Myxococcus xanthus lexA (LexA repressor) [Q1D406]

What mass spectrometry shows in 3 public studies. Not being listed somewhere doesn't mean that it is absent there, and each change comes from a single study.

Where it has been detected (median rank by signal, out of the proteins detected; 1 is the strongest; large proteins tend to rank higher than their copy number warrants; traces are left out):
- cultured cells; no. 2300 of 4300 (3 studies, 1100 to 2400)

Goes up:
- ddiA deletion vs wild type, both treated with mitomycin C for 5 h [exponentially growing suspension cultures of Myxococcus xanthus DK1622 in CTT medium]: 1.6-fold (n=4)

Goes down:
- mitomycin C (5 h) vs untreated [exponentially growing suspension cultures of Myxococcus xanthus DK1622 in CTT medium]: 3.6-fold (n=4)